== car2, Ornithine aminotransferase car2 in Schizosaccharomyces pombe [Q9P7L5] ==

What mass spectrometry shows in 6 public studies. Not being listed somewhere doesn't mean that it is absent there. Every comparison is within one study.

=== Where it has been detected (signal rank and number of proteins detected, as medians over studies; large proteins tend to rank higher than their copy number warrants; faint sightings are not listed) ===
• cultured cells	rank 160 of 1800 (4 studies, 97 to 200)

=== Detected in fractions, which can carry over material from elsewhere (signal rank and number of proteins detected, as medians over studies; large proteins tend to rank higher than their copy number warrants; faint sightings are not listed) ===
• cultured cells, culture medium	rank 79 of 2800 (1 study)

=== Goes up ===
• culture medium of Schizosaccharomyces pombe cells grown in defined synthetic medium for 12 h | phosphate starvation for 12 h vs phosphate-replete medium | 5.2× (n=3)

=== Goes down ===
• fission yeast p41-nmt1:slp1 cells grown in EMM | thiamine (6 h, slp1 repression) vs 0 h | 1.6× (n=4)
• Schizosaccharomyces pombe whole-cell lysates | phosphate-free medium for 24 h vs before starvation | 1.6×